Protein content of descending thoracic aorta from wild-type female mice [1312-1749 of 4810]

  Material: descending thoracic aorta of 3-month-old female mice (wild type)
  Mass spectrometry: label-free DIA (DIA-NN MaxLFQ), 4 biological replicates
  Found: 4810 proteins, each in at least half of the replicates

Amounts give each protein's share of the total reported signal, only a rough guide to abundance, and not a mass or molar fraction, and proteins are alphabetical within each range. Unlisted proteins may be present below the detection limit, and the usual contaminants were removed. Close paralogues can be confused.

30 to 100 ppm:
  0610037L13Rik – Isoform of Q8BHG2, Protein 0610037L13Rik
  9030617O03Rik – Isoform of Q8BH86, Protein 9030617O03Rik
  9930021J03Rik – Protein 9930021J03Rik
  Aacs – Acetoacetyl-CoA synthetase
  Abhd11 – sn-1-specific diacylglycerol lipase ABHD11
  Abi3bp – Protein Abi3bp
  Acacb – Acetyl-CoA carboxylase 2
  Acad10 – Acyl-CoA dehydrogenase family member 10
  Acad9 – Complex I assembly factor ACAD9, mitochondrial
  Acan – Aggrecan core protein
  Actbl2 – Beta-actin-like protein 2
  Acyp1 – Acylphosphatase-1
  Ada – Adenosine deaminase
  Adhfe1 – Hydroxyacid-oxoacid transhydrogenase, mitochondrial
  Adprs – ADP-ribosylhydrolase ARH3
  Agpat2 – 1-acyl-sn-glycerol-3-phosphate acyltransferase beta
  Ahctf1 – Protein ELYS
  Ahcyl1 – S-adenosylhomocysteine hydrolase-like protein 1
  Aip – AH receptor-interacting protein
  Aldh1l2 – Mitochondrial 10-formyltetrahydrofolate dehydrogenase
  Aldh3a1 – Aldehyde dehydrogenase, dimeric NADP-preferring
  Aldh3a2 – Aldehyde dehydrogenase family 3 member A2
  Aldh5a1 – Succinate-semialdehyde dehydrogenase, mitochondrial
  Alox5ap – Arachidonate 5-lipoxygenase-activating protein
  Ank1 – Ankyrin-1
  Ap1b1 – AP-1 complex subunit beta-1
  Ap2a1 – AP-2 complex subunit alpha-1
  Apex1 – DNA repair nuclease/redox regulator APEX1
  Api5 – Apoptosis inhibitor 5
  Apoc3 – Apolipoprotein C-III
  Apool – MICOS complex subunit Mic27
  Arfip1 – Arfaptin-1
  Arhgap17 – Rho GTPase-activating protein 17
  Arhgdib – Rho GDP-dissociation inhibitor 2
  Arl1 – ADP-ribosylation factor-like protein 1
  Arl8a – ADP-ribosylation factor-like protein 8A
  Arpp19 – cAMP-regulated phosphoprotein 19
  Art3 – Ecto-ADP-ribosyltransferase 3
  Ass1 – Argininosuccinate synthase
  Atp2a3 – Sarcoplasmic/endoplasmic reticulum calcium ATPase 3
  Atp5f1e – ATP synthase F(1) complex subunit epsilon, mitochondrial
  Atp5mg – ATP synthase F(0) complex subunit g, mitochondrial
  Atp6v1b2 – V-type proton ATPase subunit B, brain isoform
  Atxn2l – Ataxin-2-like protein
  Bin1 – Myc box-dependent-interacting protein 1
  Bles03 – UPF0696 protein C11orf68 homolog
  Cab39 – Calcium-binding protein 39
  Cad – Multifunctional protein CAD
  Casc3 – Protein CASC3
  Cbr3 – Carbonyl reductase [NADPH] 3
  Cbr4 – 3-oxoacyl-[acyl-carrier-protein] reductase
  Cbx3 – Chromobox protein homolog 3
  Cd163 – Scavenger receptor cysteine-rich type 1 protein M130
  Cd44 – CD44 antigen
  Cds2 – Phosphatidate cytidylyltransferase 2
  Celf2 – CUGBP Elav-like family member 2
  Cfb – Complement factor B
  Chmp2a – Charged multivesicular body protein 2a
  Ckm – Creatine kinase M-type
  Clint1 – Clathrin interactor 1
  Col3a1 – Collagen alpha-1(III) chain
  Col4a2 – Collagen alpha-2(IV) chain
  Cope – Coatomer subunit epsilon
  Cops2 – COP9 signalosome complex subunit 2
  Cops3 – COP9 signalosome complex subunit 3
  Cops4 – COP9 signalosome complex subunit 4
  Cops5 – COP9 signalosome complex subunit 5
  Cops6 – COP9 signalosome complex subunit 6
  Coq8a – Atypical kinase COQ8A, mitochondrial
  Cpe – Carboxypeptidase E
  Cpn2 – Carboxypeptidase N subunit 2
  Cpq – Carboxypeptidase Q
  Cpt1a – Carnitine O-palmitoyltransferase 1, liver isoform
  Crkl – Crk-like protein
  Cse1l – Exportin-2
  Ctnna1 – Catenin alpha-1
  Ctsa – Lysosomal protective protein
  Ctsc – Dipeptidyl peptidase 1
  Cyfip1 – Cytoplasmic FMR1-interacting protein 1
  Dab2 – Disabled homolog 2
  Dad1 – Dolichyl-diphosphooligosaccharide--protein glycosyltransferase subunit DAD1
  Dap – Death-associated protein 1
  Dbn1 – Drebrin
  Dcps – m7GpppX diphosphatase
  Dctn3 – Dynactin subunit 3
  Ddb1 – DNA damage-binding protein 1
  Ddi2 – Protein DDI1 homolog 2
  Ddx17 – Probable ATP-dependent RNA helicase DDX17
  Ddx6 – Probable ATP-dependent RNA helicase DDX6
  Dhdh – Trans-1,2-dihydrobenzene-1,2-diol dehydrogenase
  Dnaja3 – DnaJ homolog subfamily A member 3, mitochondrial
  Dnajb11 – DnaJ homolog subfamily B member 11
  Dnajb4 – DnaJ homolog subfamily B member 4
  Dpp3 – Dipeptidyl peptidase 3
  Dpp7 – Dipeptidyl peptidase 2
  Dynll2 – Dynein light chain 2, cytoplasmic
  Eea1 – Early endosome antigen 1
  Eftud2 – 116 kDa U5 small nuclear ribonucleoprotein component
  Eif2s2 – Eukaryotic translation initiation factor 2 subunit 2
  Eif2s3x – Eukaryotic translation initiation factor 2 subunit 3, X-linked
  Eif3a – Eukaryotic translation initiation factor 3 subunit A
  Eif3d – Eukaryotic translation initiation factor 3 subunit D
  Eif3e – Eukaryotic translation initiation factor 3 subunit E
  Eif3g – Eukaryotic translation initiation factor 3 subunit G
  Eif3h – Eukaryotic translation initiation factor 3 subunit H
  Eif3k – Eukaryotic translation initiation factor 3 subunit K
  Eif4g1 – Eukaryotic translation initiation factor 4 gamma 1
  Eloc – Elongin-C
  Enoph1 – Enolase-phosphatase E1
  Enpp3 – Ectonucleotide pyrophosphatase/phosphodiesterase family member 3
  Epb41 – Protein 4.1
  Epb42 – Protein 4.2
  Ephx2 – Bifunctional epoxide hydrolase 2
  Eps15 – Epidermal growth factor receptor substrate 15
  Erap1 – Endoplasmic reticulum aminopeptidase 1
  Erlin2 – Erlin-2
  Ero1a – ERO1-like protein alpha
  Erp29 – Endoplasmic reticulum resident protein 29
  F11r – Junctional adhesion molecule A
  F2 – Prothrombin
  Fah – Fumarylacetoacetase
  Fahd2a – Oxaloacetate tautomerase Fahd2a, mitochondrial
  Farsa – Phenylalanine--tRNA ligase alpha subunit
  Farsb – Phenylalanine--tRNA ligase beta subunit
  Fgf1 – Fibroblast growth factor 1
  Fgl2 – Fibroleukin
  Filip1l – Filamin A-interacting protein 1-like
  Fkbp10 – Peptidyl-prolyl cis-trans isomerase FKBP10
  Flot2 – Flotillin-2
  Fubp1 – Far upstream element-binding protein 1
  Gcdh – Glutaryl-CoA dehydrogenase, mitochondrial
  Gclm – Glutamate--cysteine ligase regulatory subunit
  Glg1 – Golgi apparatus protein 1
  Gls – Glutaminase kidney isoform, mitochondrial
  Gm2a – Ganglioside GM2 activator
  Gmppb – Mannose-1-phosphate guanylyltransferase catalytic subunit beta
  Gnb4 – Guanine nucleotide-binding protein subunit beta-4
  Golim4 – Golgi integral membrane protein 4
  Got1 – Aspartate aminotransferase, cytoplasmic
  Gpd1l – Glycerol-3-phosphate dehydrogenase 1-like protein
  Gps1 – COP9 signalosome complex subunit 1
  Gpx4 – Phospholipid hydroperoxide glutathione peroxidase GPX4
  Gss – Glutathione synthetase
  Gstk1 – Glutathione S-transferase kappa 1
  Gstt2 – Glutathione S-transferase theta-2
  Gyg – Isoform of Q9R062, Glycogenin-1
  H1-1 – Histone H1.1
  H2-Ab1 – H-2 class II histocompatibility antigen, A beta chain
  Hcfc1 – Host cell factor 1
  Hdhd2 – Haloacid dehalogenase-like hydrolase domain-containing protein 2
  Hexa – Beta-hexosaminidase subunit alpha
  Hgs – Hepatocyte growth factor-regulated tyrosine kinase substrate
  Hm13 – Signal peptide peptidase
  Hmgb2 – High mobility group protein B2
  Hnrnpdl – Heterogeneous nuclear ribonucleoprotein D-like
  Hnrnpll – Heterogeneous nuclear ribonucleoprotein L-like
  Hnrnpul1 – Heterogeneous nuclear ribonucleoprotein U-like protein 1
  Hprt1 – Hypoxanthine-guanine phosphoribosyltransferase
  Hsd17b11 – Estradiol 17-beta-dehydrogenase 11
  Hsd17b4 – Peroxisomal multifunctional enzyme type 2
  Hsdl2 – Hydroxysteroid dehydrogenase-like protein 2
  Hspa12a – Heat shock 70 kDa protein 12A
  Hspb8 – Heat shock protein beta-8
  Hsph1 – Heat shock protein 105 kDa
  Htra1 – Serine protease HTRA1
  Icam2 – Intercellular adhesion molecule 2
  Ide – Insulin-degrading enzyme
  Igha – Isoform of A0A0A6YXW6, Protein Igha
  Ighg1 – Ig gamma-1 chain C region secreted form
  Irag1 – Inositol 1,4,5-triphosphate receptor associated 1
  Itga1 – Integrin alpha-1
  Itga3 – Integrin alpha-3
  Itga5 – Integrin alpha-5
  Itgb2 – Integrin beta-2
  Itih4 – Inter alpha-trypsin inhibitor, heavy chain 4
  Itpa – Inosine triphosphate pyrophosphatase
  Itpr3 – Inositol 1,4,5-trisphosphate-gated calcium channel ITPR3
  Kars1 – Lysine--tRNA ligase
  Kgd4 – Alpha-ketoglutarate dehydrogenase component 4
  Khdrbs3 – KH domain-containing, RNA-binding, signal transduction-associated protein 3
  Kiaa1671 – Uncharacterized protein KIAA1671
  Kpna4 – Importin subunit alpha-3
  Lactb2 – Endoribonuclease LACTB2
  Lamp1 – Lysosome-associated membrane glycoprotein 1
  Lamtor5 – Ragulator complex protein LAMTOR5
  Lars1 – Leucine--tRNA ligase, cytoplasmic
  Lbr – Delta(14)-sterol reductase LBR
  Lgals3bp – Galectin-3-binding protein
  Lgalsl – Galectin-related protein
  Lin7c – Protein lin-7 homolog C
  Lrpprc – Leucine-rich PPR motif-containing protein, mitochondrial
  Lrrfip1 – Leucine-rich repeat flightless-interacting protein 1
  Lsm8 – U6 snRNA-associated Sm-like protein LSm8
  Ltbp1 – Latent-transforming growth factor beta-binding protein 1
  Lypla2 – Acyl-protein thioesterase 2
  Macf1 – Microtubule-actin cross-linking factor 1, isoforms 1/2/3/4
  Magoh/Magohb – Protein mago nashi homolog
  Map2k1 – Dual specificity mitogen-activated protein kinase kinase 1
  Map3k20 – Mitogen-activated protein kinase kinase kinase 20
  Map3k3 – Mitogen-activated protein kinase kinase kinase 3
  Map6 – Microtubule-associated protein 6
  Marveld1 – MARVEL domain-containing protein 1
  Matr3 – Matrin-3
  Mavs – Mitochondrial antiviral-signaling protein
  Mecp2 – Methyl-CpG-binding protein 2
  Mettl7a1 – MCG20149, isoform CRA_a
  Mia3 – Transport and Golgi organization protein 1 homolog
  Mlec – Malectin
  Mpp1 – 55 kDa erythrocyte membrane protein
  Mrc1 – Macrophage mannose receptor 1
  Mre11 – Double-strand break repair protein MRE11
  Mrpl12 – Large ribosomal subunit protein bL12m
  Mtfr1l – Mitochondrial fission regulator 1-like
  Mtmr6 – Phosphatidylinositol-3,5-bisphosphate 3-phosphatase MTMR6
  Mtnd1 – NADH-ubiquinone oxidoreductase chain 1
  Mtnd4 – NADH-ubiquinone oxidoreductase chain 4
  Mtnd5 – NADH-ubiquinone oxidoreductase chain 5
  Mtpap – Poly(A) RNA polymerase, mitochondrial
  Mtx2 – Metaxin-2
  Mvp – Major vault protein
  Mydgf – Myeloid-derived growth factor
  Myl1 – Myosin light chain 1/3, skeletal muscle isoform
  Myl10 – Isoform of Q62082, Myosin regulatory light chain 10
  Myo1d – Unconventional myosin-Id
  Nampt – Nicotinamide phosphoribosyltransferase
  Nap1l1 – Nucleosome assembly protein 1-like 1
  Napa – Alpha-soluble NSF attachment protein
  Naxd – ATP-dependent (S)-NAD(P)H-hydrate dehydratase
  Ndufab1 – Acyl carrier protein, mitochondrial
  Necap2 – Adaptin ear-binding coat-associated protein 2
  Nenf – Neudesin
  Nexn – Nexilin
  Nherf1 – Na(+)/H(+) exchange regulatory cofactor NHE-RF1
  Niban2 – Protein Niban 2
  Nid2 – Nidogen-2
  Nme3 – Nucleoside diphosphate kinase 3
  Nomo1 – BOS complex subunit NOMO1
  Npc2 – NPC intracellular cholesterol transporter 2
  Npnt – Nephronectin
  Nqo2 – Ribosyldihydronicotinamide dehydrogenase [quinone]
  Nrdc – Nardilysin
  Nt5e – 5'-nucleotidase
  Nudc – Nuclear migration protein nudC
  Nudt3 – Diphosphoinositol polyphosphate phosphohydrolase 1
  Nudt4 – Diphosphoinositol polyphosphate phosphohydrolase 2
  Numa1 – Nuclear mitotic apparatus protein 1
  Ociad1 – OCIA domain-containing protein 1
  Orm1 – Alpha-1-acid glycoprotein 1
  Osbp – Oxysterol-binding protein 1
  Ostf1 – Osteoclast-stimulating factor 1
  Oxsr1 – Serine/threonine-protein kinase OSR1
  P4ha1 – Prolyl 4-hydroxylase subunit alpha-1
  Paics – Bifunctional phosphoribosylaminoimidazole carboxylase/phosphoribosylaminoimidazole succinocarboxamide synthetase
  Pakap – PALM2-AKAP2 fusion protein
  Pamr1 – Inactive serine protease PAMR1
  Parp3 – Protein mono-ADP-ribosyltransferase PARP3
  Pbxip1 – Pre-B-cell leukemia transcription factor-interacting protein 1
  Pcdh7 – Isoform of A0A0A6YY83, Protein Pcdh7
  Pdcd5 – Programmed cell death protein 5
  Pde3a – cGMP-inhibited 3',5'-cyclic phosphodiesterase 3A
  Pdia5 – Protein disulfide-isomerase A5
  Pef1 – Peflin
  Pepd – Xaa-Pro dipeptidase
  Pfdn2 – Prefoldin subunit 2
  Pfdn5 – Prefoldin subunit 5
  Pfn2 – Profilin-2
  Pgghg – Protein-glucosylgalactosylhydroxylysine glucosidase
  Pggt1b – Geranylgeranyl transferase type-1 subunit beta
  Phgdh – D-3-phosphoglycerate dehydrogenase
  Pigs – GPI-anchor transamidase component PIGS
  Pik3c3 – Phosphatidylinositol 3-kinase catalytic subunit type 3
  Pin1 – Peptidyl-prolyl cis-trans isomerase NIMA-interacting 1
  Pitpna – Phosphatidylinositol transfer protein alpha isoform
  Pitrm1 – Presequence protease, mitochondrial
  Plbd2 – Putative phospholipase B-like 2
  Plcb4 – Phosphoinositide phospholipase C
  Plod3 – Multifunctional procollagen lysine hydroxylase and glycosyltransferase LH3
  Plpp3 – Phospholipid phosphatase 3
  Plxnb2 – Plexin-B2
  Pmm2 – Phosphomannomutase 2
  Podxl – Podocalyxin
  Ppa1 – Inorganic pyrophosphatase
  Ppfibp1 – Liprin-beta-1
  Ppic – Peptidyl-prolyl cis-trans isomerase C
  Ppid – Peptidyl-prolyl cis-trans isomerase D
  Ppp1cc – Serine/threonine-protein phosphatase PP1-gamma catalytic subunit
  Ppp1r2 – Protein phosphatase inhibitor 2
  Ppp1r7 – Protein phosphatase 1 regulatory subunit 7
  Ppp2r2a – Serine/threonine-protein phosphatase 2A 55 kDa regulatory subunit B alpha isoform
  Pqbp1 – Polyglutamine-binding protein 1
  Prkaa1 – 5'-AMP-activated protein kinase catalytic subunit alpha-1
  Prkar2a – cAMP-dependent protein kinase type II-alpha regulatory subunit
  Prkar2b – cAMP-dependent protein kinase type II-beta regulatory subunit
  Procr – Endothelial protein C receptor
  Psmb3 – Proteasome subunit beta type-3
  Psmb5 – Proteasome subunit beta type-5
  Psmc5 – 26S proteasome regulatory subunit 8
  Psmd1 – 26S proteasome non-ATPase regulatory subunit 1
  Psmd14 – 26S proteasome non-ATPase regulatory subunit 14
  Psmd3 – 26S proteasome non-ATPase regulatory subunit 3
  Psmd6 – 26S proteasome non-ATPase regulatory subunit 6
  Psmd8 – 26S proteasome non-ATPase regulatory subunit 8
  Psmd9 – 26S proteasome non-ATPase regulatory subunit 9
  Psmf1 – Proteasome inhibitor PI31 subunit
  Ptgfrn – Prostaglandin F2 receptor negative regulator
  Ptgr2 – Prostaglandin reductase 2
  Ptgr3 – Prostaglandin reductase-3
  Ptrh2 – Peptidyl-tRNA hydrolase 2, mitochondrial
  Purb – Transcriptional regulator protein Pur-beta
  Pvalb – Parvalbumin alpha
  Qars1 – Glutamine--tRNA ligase
  Rab3d – Ras-related protein Rab-3D
  Raly – RNA-binding protein Raly
  Rap1a – Ras-related protein Rap-1A
  Rars1 – Arginine--tRNA ligase, cytoplasmic
  Rbbp7 – Histone-binding protein RBBP7
  Rbms3 – RNA-binding motif, single-stranded-interacting protein 3
  Rela – Transcription factor p65
  Rexo2 – Oligoribonuclease, mitochondrial
  Rhob – Rho-related GTP-binding protein RhoB
  Rmdn1 – Regulator of microtubule dynamics protein 1
  Rmdn3 – Regulator of microtubule dynamics protein 3
  Rnpepl1 – Aminopeptidase RNPEPL1
  Rock1 – Rho-associated protein kinase 1
  Rpe – Ribulose-phosphate 3-epimerase
  Rpl18a – Large ribosomal subunit protein eL20
  Rpl21 – Large ribosomal subunit protein eL21
  Rpl34 – Large ribosomal subunit protein eL34
  Rpl37a – Large ribosomal subunit protein eL43
  Rps17 – Small ribosomal subunit protein eS17
  Rps23 – Small ribosomal subunit protein uS12
  Rps24 – Small ribosomal subunit protein eS24
  Rps6ka4 – Ribosomal protein S6 kinase alpha-4
  Rtcb – RNA-splicing ligase RtcB homolog
  Ruvbl2 – RuvB-like 2
  Sacm1l – Phosphatidylinositol-3-phosphatase SAC1
  Samd4a – Protein Smaug homolog 1
  Sars1 – Serine--tRNA ligase, cytoplasmic
  Scara5 – Scavenger receptor class A member 5
  Scrn1 – Secernin-1
  Sec11a – Signal peptidase complex catalytic subunit SEC11A
  Sec24d – Protein Sec24d
  Selenof – Selenoprotein F
  Selenom – Selenoprotein M
  Sept2 – Isoform of P42208, Septin-2
  Septin6 – Septin-6
  Serping1 – Plasma protease C1 inhibitor
  Sf3b2 – Splicing factor 3B subunit 2
  Sf3b3 – Splicing factor 3B subunit 3
  Sgca – Alpha-sarcoglycan
  Sh3glb1 – Endophilin-B1
  Sh3glb2 – Endophilin-B2
  Shmt2 – Serine hydroxymethyltransferase, mitochondrial
  Sirpa – Tyrosine-protein phosphatase non-receptor type substrate 1
  Sirt2 – NAD-dependent protein deacetylase sirtuin-2
  Slc16a1 – Monocarboxylate transporter 1
  Slc1a5 – Neutral amino acid transporter B(0)
  Slc25a35 – Solute carrier family 25 member 35
  Slc27a1 – Long-chain fatty acid transport protein 1
  Slc29a1 – Equilibrative nucleoside transporter 1
  Slc3a2 – Amino acid transporter heavy chain SLC3A2
  Smc1a – Structural maintenance of chromosomes protein 1A
  Smc3 – Structural maintenance of chromosomes protein 3
  Smpdl3a – Cyclic GMP-AMP phosphodiesterase SMPDL3A
  Smu1 – WD40 repeat-containing protein SMU1
  Snrnp200 – U5 small nuclear ribonucleoprotein 200 kDa helicase
  Snrpa1 – U2 small nuclear ribonucleoprotein A'
  Snrpd3 – Small nuclear ribonucleoprotein Sm D3
  Snrpe – Small nuclear ribonucleoprotein E
  Snta1 – Alpha-1-syntrophin
  Snu13 – NHP2-like protein 1
  Snx5 – Sorting nexin-5
  Snx6 – Sorting nexin-6
  Sost – Sclerostin
  Spcs2 – Signal peptidase complex subunit 2
  Spon1 – Spondin-1
  Srrt – Serrate RNA effector molecule homolog
  Ssb – Lupus La protein homolog
  Ssbp1 – Single-stranded DNA-binding protein, mitochondrial
  Ssr3 – Translocon-associated protein subunit gamma
  Stim1 – Stromal interaction molecule 1
  Stk24 – Serine/threonine-protein kinase 24
  Strn3 – Striatin-3
  Sts – Steryl-sulfatase
  Stt3a – Dolichyl-diphosphooligosaccharide--protein glycosyltransferase subunit STT3A
  Sun2 – SUN domain-containing protein 2
  Suox – Sulfite oxidase, mitochondrial
  Surf4 – Surfeit locus protein 4
  Susd2 – Sushi domain-containing protein 2
  Swap70 – Switch-associated protein 70
  Syne2 – Nesprin-2
  Synm – Synemin
  Sytl4 – Synaptotagmin-like protein 4
  Tcea1 – Transcription elongation factor A protein 1
  Thbd – Thrombomodulin
  Thrap3 – Thyroid hormone receptor-associated protein 3
  Timm10 – Mitochondrial import inner membrane translocase subunit Tim10
  Timm44 – Mitochondrial import inner membrane translocase subunit TIM44
  Timm50 – Mitochondrial import inner membrane translocase subunit TIM50
  Tma7 – Translation machinery-associated protein 7
  Tmed5 – Transmembrane emp24 domain-containing protein 5
  Tmed7 – Protein Tmed7
  Tmem14c – Transmembrane protein 14C
  Tmem205 – Transmembrane protein 205
  Tmx3 – Protein disulfide-isomerase TMX3
  Tmx4 – Thioredoxin-related transmembrane protein 4
  Tomm34 – Mitochondrial import receptor subunit TOM34
  Tor1aip1 – Torsin-1A-interacting protein 1
  Tpd52 – Tumor protein D52
  Tpr – Nucleoprotein TPR
  Trip10 – Cdc42-interacting protein 4
  Tsc22d1 – TSC22 domain family protein 1
  Tsr2 – Pre-rRNA-processing protein TSR2 homolog
  Tubb6 – Tubulin beta-6 chain
  Txnrd1 – Thioredoxin reductase 1, cytoplasmic
  Txnrd2 – Thioredoxin reductase 2, mitochondrial
  Uap1l1 – UDP-N-acetylhexosamine pyrophosphorylase-like protein 1
  Ube2d2 – Ubiquitin-conjugating enzyme E2 D2
  Ube2i – SUMO-conjugating enzyme UBC9
  Ube2m – NEDD8-conjugating enzyme Ubc12
  Ube2v1 – Ubiquitin-conjugating enzyme E2 variant 1
  Ubl5 – Ubiquitin-like protein 5
  Ubxn2b – UBX domain-containing protein 2B
  Ufc1 – Ubiquitin-fold modifier-conjugating enzyme 1
  Ufd1 – Ubiquitin recognition factor in ER-associated degradation protein 1
  Ugdh – UDP-glucose 6-dehydrogenase
  Ugp2 – UTP--glucose-1-phosphate uridylyltransferase
  Unc45a – Protein unc-45 homolog A
  Upf1 – Regulator of nonsense transcripts 1
  Vamp8 – Vesicle-associated membrane protein 8
  Vcan – Versican core protein
  Vps25 – Vacuolar protein-sorting-associated protein 25
  Vps26b – Vacuolar protein sorting-associated protein 26B
  Washc2 – WASH complex subunit 2
  Wdr44 – WD repeat-containing protein 44
  Xrcc5 – X-ray repair cross-complementing protein 5
  Yap1 – Transcriptional coactivator YAP1
  Yars1 – Tyrosine--tRNA ligase, cytoplasmic